XELAEV_18015312mg – Malate dehydrogenase in Xenopus laevis

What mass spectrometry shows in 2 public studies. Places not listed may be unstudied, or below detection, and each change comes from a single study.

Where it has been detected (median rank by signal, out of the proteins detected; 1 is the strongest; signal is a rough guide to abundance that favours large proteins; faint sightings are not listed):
- D11 blastomere — rank 44 of 430 (1 study)
- oocytes — rank 200 of 5100 (1 study)

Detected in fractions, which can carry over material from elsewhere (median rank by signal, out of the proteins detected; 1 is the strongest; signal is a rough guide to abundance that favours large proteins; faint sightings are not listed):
- D11 blastomere, aspirated subcellular portion — rank 46 of 1200 (1 study)